**Homo sapiens FCGRT IgG receptor FcRn large subunit p51 (entries 1 to 179 of 359)**

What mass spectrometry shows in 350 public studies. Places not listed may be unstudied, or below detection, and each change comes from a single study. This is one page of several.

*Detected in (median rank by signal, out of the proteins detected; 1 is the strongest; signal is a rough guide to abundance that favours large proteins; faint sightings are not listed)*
* vertebra bone marrow; rank 270 of 5400 (1 study)
* Ewing sarcoma cells; rank 370 of 7300 (1 study)
* skull bone marrow; rank 360 of 4300 (1 study)
* pelvis bone marrow; rank 420 of 5500 (1 study)
* vertebra; rank 430 of 5700 (1 study)
* pelvis; rank 470 of 5400 (1 study)
* bronchoalveolar lavage fluid; rank 640 of 4600 (1 study)
* monocyte-derived macrophages; rank 700 of 4300 (9 studies, middle half 490 to 1600)
* skull; rank 700 of 4200 (2 studies, 670 to 730)
* meninges; rank 680 of 3100 (1 study)
* carotid atherosclerotic plaque; rank 830 of 4400 (1 study)
* intestinal organoid monolayers (Homo sapiens with microbial community); rank 1100 of 6300 (1 study)
* aortic valve; rank 870 of 3800 (1 study)
* cultured adipocytes; rank 1100 of 6000 (1 study)
* kidney endothelial cells; rank 1500 of 8500 (1 study)
* microglia; rank 1400 of 7200 (1 study)
* cardiac endothelial cells; rank 1500 of 8400 (1 study)
* sonicate fluid; rank 880 of 2700 (1 study)
* liver endothelial cells; rank 1600 of 8400 (1 study)
* iPSC-derived macrophages; rank 1100 of 4500 (4 studies, 530 to 1800)
* bile duct; rank 1200 of 4600 (1 study)
* thoracic aorta; rank 1400 of 6800 (1 study)
* brain endothelial cells; rank 1600 of 8500 (1 study)
* lung endothelial cells; rank 1700 of 8500 (1 study)
* jejunal mucosa; rank 1500 of 6400 (1 study)
* Ewing sarcoma xenograft tumors (Homo sapiens with Mus musculus); rank 1400 of 5600 (1 study)
* iPSC-derived microglia; rank 1300 of 4800 (4 studies, 810 to 2900)
* A673 cells; rank 1500 of 5900 (2 studies, 1400 to 1500)
* duodenum; rank 670 of 1200 (1 study)
* ovary; rank 1200 of 3600 (2 studies, 1100 to 1200)
* endothelial colony forming cells; rank 1800 of 8300 (1 study)
* blood outgrowth endothelial cells; rank 1900 of 8300 (1 study)
* synovial membrane; rank 1800 of 7000 (1 study)
* craniopharyngioma; rank 1300 of 3600 (1 study)
* jejunal enterocytes; rank 1700 of 6200 (1 study)
* mitral valve; rank 1200 of 3000 (1 study)
* tumor-associated macrophages; rank 1500 of 4700 (2 studies, 710 to 2300)
* temporal artery; rank 1500 of 4200 (1 study)
* iPSC-derived endothelial cells; rank 1800 of 6700 (1 study)
* subcutaneous adipose tissue; rank 1300 of 3100 (4 studies, 1100 to 1500)
* jejunal enteroids; rank 2000 of 6700 (1 study)
* lung tumor; rank 2000 of 6600 (3 studies, 1000 to 2900)
* adrenal gland; rank 1900 of 6300 (3 studies, 1600 to 3500)
* aortic endothelial cells; rank 1900 of 6100 (2 studies, 1400 to 2400)
* circulating osteoprogenitor cells; rank 1300 of 2900 (1 study)
* liver sinusoidal endothelial cells; rank 2100 of 6800 (1 study)
* muscle-tendon tissue; rank 1400 of 3000 (1 study)
* HUVEC; rank 2300 of 7500 (4 studies, 1400 to 4900)
* pleura; rank 2000 of 5500 (1 study)
* macrophages; rank 1600 of 3600 (2 studies, 1100 to 2100)
* cytotrophoblast progenitor cells; rank 1500 of 2900 (1 study)
* coronary artery endothelial cells; rank 1900 of 4800 (1 study)
* infrarenal aorta; rank 1300 of 2300 (1 study)
* liver; rank 1900 of 4800 (17 studies, middle half 1500 to 2100)
* lung; rank 2100 of 5800 (5 studies, 1300 to 5000)
* bile; rank 1200 of 2000 (2 studies, 1200 to 1300)
* visceral adipose tissue; rank 1300 of 2300 (1 study)
* THP-1 macrophages; rank 1900 of 4900 (7 studies, 740 to 4000)
* glioblastoma; rank 2500 of 8300 (2 studies, 2400 to 2600)
* primary hepatocytes; rank 2100 of 5400 (2 studies, 2000 to 2100)
* mesenchymal stem cells; rank 1500 of 2700 (1 study)
* 3D bone model; rank 1600 of 3300 (1 study)
* CD34+ bone marrow cells; rank 1800 of 4100 (1 study)
* hepatocytes; rank 1800 of 3800 (6 studies, 1600 to 1900)
* hepatic stellate cells; rank 2300 of 6400 (1 study)
* skin; rank 1800 of 3700 (7 studies, 1300 to 2800)
* Kasumi-1 cells; rank 2200 of 5900 (1 study)
* monocytes; rank 1600 of 2800 (3 studies, 1100 to 1900)
* breast; rank 2400 of 6600 (2 studies, 900 to 3900)
* Caco-2 cells; rank 2100 of 5200 (3 studies, 1600 to 4700)
* THP-1 cells; rank 2300 of 5900 (11 studies, middle half 1700 to 3500)
* femoral artery; rank 1800 of 3600 (1 study)
* MV4-11 cells; rank 2800 of 8100 (2 studies, 1700 to 3900)
* monocytes (Homo sapiens with Zika virus); rank 1700 of 2800 (1 study)
* bone marrow plasma cells; rank 2000 of 3900 (1 study)
* brain microvascular endothelial cells; rank 2300 of 5100 (4 studies, 2000 to 2500)
* articular chondrocytes; rank 2700 of 7200 (1 study)
* AML blasts; rank 2400 of 5800 (2 studies, 1600 to 3300)
* astrocytes; rank 2400 of 5600 (1 study)
* blood neutrophils; rank 2100 of 4000 (6 studies, 1600 to 2600)
* dermal fibroblasts; rank 2500 of 5900 (5 studies, 1700 to 3900)
* colon mucosa; rank 2200 of 4600 (2 studies, 2200 to 2300)
* liver metastasis; rank 2800 of 7000 (1 study)
* right atrial appendage; rank 2100 of 3900 (1 study)
* ovarian tumor; rank 3000 of 7700 (2 studies)
* HT-29 cells; rank 3300 of 9400 (2 studies, 2400 to 4200)
* diffuse intrinsic pontine glioma cells; rank 2100 of 3800 (1 study)
* ML-2 cells; rank 2600 of 5800 (1 study)
* placental villi (Homo sapiens with Zika virus); rank 2000 of 3200 (1 study)
* hepatocyte spheroids; rank 1900 of 3100 (1 study)
* MRC-5 cells; rank 2700 of 5900 (1 study)
* iPSC-derived astrocytes; rank 2900 of 6800 (3 studies, 1600 to 4000)
* left ventricle; rank 2600 of 5300 (2 studies, 2400 to 2800)
* colorectal tumor; rank 3200 of 8000 (2 studies, 3100 to 3300)
* umbilical vein endothelial cells; rank 2700 of 5900 (3 studies, 1900 to 3800)
* foreskin fibroblasts; rank 2000 of 3000 (1 study)
* colorectal cancer organoids; rank 2900 of 6200 (1 study)
* iris; rank 1900 of 2800 (1 study)
* MRC-5 cells (Homo sapiens with Simian adenovirus Y25 with Severe acute respiratory syndrome coronavirus 2); rank 2800 of 5900 (1 study)
* HepG2 cells; rank 3100 of 7200 (15 studies, middle half 2800 to 4100)
* astrocytes (Homo sapiens with Severe acute respiratory syndrome coronavirus 2); rank 2700 of 5600 (1 study)
* neutrophils; rank 2300 of 3900 (2 studies, 1800 to 2800)
* granulosa cells; rank 2800 of 5700 (1 study)
* peripheral blood AML blasts; rank 2700 of 5500 (1 study)
* astrocytes (Homo sapiens with Human immunodeficiency virus 1 with Severe acute respiratory syndrome coronavirus 2); rank 2800 of 5600 (1 study)
* blood; rank 2200 of 3400 (1 study)
* breast tumor; rank 2600 of 4800 (2 studies, 1700 to 3500)
* dermal microvascular endothelial cells; rank 3000 of 6500 (1 study)
* PC-3 cells; rank 3300 of 7900 (2 studies, 2800 to 3900)
* enteroids; rank 3000 of 6300 (1 study)
* peripheral blood leukemia cells; rank 2800 of 5600 (3 studies, 2600 to 4000)
* BT-549 cells; rank 3200 of 7000 (1 study)
* lentoid bodies; rank 3600 of 8700 (1 study)
* synovial fibroblasts; rank 2900 of 6000 (1 study)
* THP-1 cells (Homo sapiens with Mycobacterium marinum); rank 2100 of 3100 (1 study)
* cholangiocytes; rank 3300 of 7500 (1 study)
* rectal cancer; rank 2400 of 4000 (1 study)
* monocyte-derived mature dendritic cells (Homo sapiens with Human alphaherpesvirus 1); rank 2400 of 3900 (1 study)
* cardiac fibroblasts; rank 2400 of 3900 (1 study)
* AML cells; rank 3100 of 6300 (2 studies, 2000 to 4200)
* placental villi; rank 2200 of 3200 (1 study)
* OCI-AML3 cells; rank 2800 of 5200 (2 studies)
* kidney; rank 2500 of 3900 (3 studies, 2100 to 3100)
* peripheral blood mononuclear cells; rank 3100 of 5900 (3 studies, 2700 to 4500)
* HSMM-C3 cells; rank 2600 of 4100 (1 study)
* ARPE-19 cells; rank 3700 of 8300 (1 study)
* pancreatic stroma; rank 3000 of 5300 (1 study)
* choroid plexus organoids; rank 3300 of 6300 (1 study)
* VL-17A cells; rank 3200 of 6100 (1 study)
* metastatic pancreatic ductal adenocarcinoma tumor; rank 3500 of 7000 (1 study)
* myotubes; rank 2900 of 4800 (1 study)
* colon; rank 2800 of 4400 (5 studies, 1600 to 3200)
* occipital artery; rank 2800 of 4200 (1 study)
* RD cells; rank 3800 of 7700 (2 studies, 2800 to 4800)
* SET-2 cells; rank 3300 of 5900 (1 study)
* melanoma; rank 3400 of 6100 (2 studies, 2300 to 4500)
* skin fibroblasts; rank 3100 of 5000 (2 studies, 2900 to 3200)
* right atrium; rank 3200 of 5300 (1 study)
* HEK293 cells; rank 3800 of 7500 (3 studies, 3800 to 4300)
* medulloblastoma; rank 3900 of 7700 (2 studies, 3100 to 4600)
* Burkitt lymphoma tumor; rank 3100 of 4900 (1 study)
* urinary bladder; rank 3000 of 4600 (1 study)
* pancreatic tumor; rank 4100 of 8200 (2 studies, 3100 to 5000)
* proximal tubular epithelial cells; rank 3600 of 6400 (1 study)
* endothelial cells; rank 3000 of 4300 (1 study)
* iPSC-derived myoblasts; rank 3500 of 5700 (1 study)
* lung microvascular endothelial cells; rank 3100 of 4600 (1 study)
* heart left ventricle; rank 3800 of 6800 (2 studies, 3700 to 3900)
* SW480 cells; rank 4300 of 8800 (2 studies, 3100 to 5500)
* kidney cortex; rank 3600 of 6200 (1 study)
* valve interstitial cells; rank 4000 of 7600 (1 study)
* colon goblet cells; rank 3800 of 6800 (1 study)
* Caco-2 cells (Homo sapiens with Severe acute respiratory syndrome coronavirus 2); rank 3300 of 5200 (3 studies, 3100 to 4600)
* myocardium; rank 3600 of 6000 (1 study)
* fibroblasts; rank 3800 of 6800 (3 studies, 3100 to 4200)
* pancreatic duct-like organoids; rank 3400 of 5200 (2 studies, 2800 to 3900)
* left atrium; rank 3400 of 5300 (1 study)
* induced hepatocytes; rank 3600 of 5900 (1 study)
* placenta barrier model; rank 4000 of 7000 (1 study)
* kidney tubulointerstitium; rank 3900 of 6800 (1 study)
* exocrine pancreas; rank 3900 of 6700 (1 study)
* head and neck squamous cell carcinoma tumor; rank 4600 of 9200 (1 study)
* SH-SY5Y cells; rank 4400 of 8400 (1 study)
* PNT1A cells; rank 3500 of 5300 (1 study)
* U937 cells; rank 3600 of 5400 (4 studies, 1700 to 3900)
* MDA-MB-231 cells; rank 4100 of 7000 (5 studies, 2800 to 5500)
* HCCLM3 cells; rank 3800 of 5800 (1 study)
* interventricular septum; rank 3600 of 5400 (1 study)
* tonsil; rank 3500 of 5000 (1 study)
* RS4;11 cells; rank 3800 of 5800 (1 study)
* OCI-AML5 cells; rank 3800 of 5900 (1 study)
* pancreatic islets; rank 4200 of 6900 (1 study)
* Mono-Mac-6 cells; rank 3900 of 6000 (1 study)
* THP-1 macrophages (Homo sapiens with Vaccinia virus); rank 4300 of 7200 (1 study)
* colon organoids; rank 4400 of 7500 (1 study)
* T47D cells; rank 4200 of 6900 (1 study)
* IMR-90 cells; rank 4400 of 7500 (1 study)
* medulloblastoma tumor; rank 4700 of 8300 (1 study)
* A549 cells; rank 4800 of 8600 (4 studies, 3800 to 5700)